## Pseudomonas putida rlmD – 23S rRNA (uracil(1939)-C(5))-methyltransferase RlmD [Q88MB9]

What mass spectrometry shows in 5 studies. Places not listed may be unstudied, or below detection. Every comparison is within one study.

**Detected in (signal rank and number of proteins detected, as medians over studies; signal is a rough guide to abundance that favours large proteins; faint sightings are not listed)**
  cultured cells: #1300 of 1900 (3 studies, 1000 to 2000)

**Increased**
  p-coumarate added to D-alanine and L-malate vs D-alanine and L-malate alone, in engineered Pseudomonas putida KT2440 strain grown in M9 minimal medium: 4.5× (n=3)

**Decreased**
  48 h vs 8 h in deepwell plates, in Pseudomonas putida KT2440 engineered strain 2595: 2.4× (n=3)
  CRISPRi PP_0368+PP_0751+PP_0812 vs control strain, in Pseudomonas putida KT2440 CRISPRi strains engineered for isoprenol production: 4.8× (n=3)
  CRISPRi PP_0812+PP_0813+PP_4189 vs control strain, in Pseudomonas putida KT2440 CRISPRi strains engineered for isoprenol production: 6.2× (n=3)